## PA0851 – Tryptophan synthase beta chain-like PALP domain-containing protein, Pseudomonas aeruginosa

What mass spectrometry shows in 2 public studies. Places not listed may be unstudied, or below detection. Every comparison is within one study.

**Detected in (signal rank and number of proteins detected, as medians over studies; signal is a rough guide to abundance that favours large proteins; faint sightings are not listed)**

• cultured cells (Pseudomonas aeruginosa with Pseudomonas phage phiKZ) [#1800 of 2700 (1 study)]

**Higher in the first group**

• Pseudomonas aeruginosa cultured in LB medium to early stationary phase; oxaborole-resistant mutant 10 vs wild type: 1.6× (n=4)
• Pseudomonas aeruginosa cultured in LB medium to early stationary phase; oxaborole-resistant mutant 11 vs wild type: 1.7× (n=4)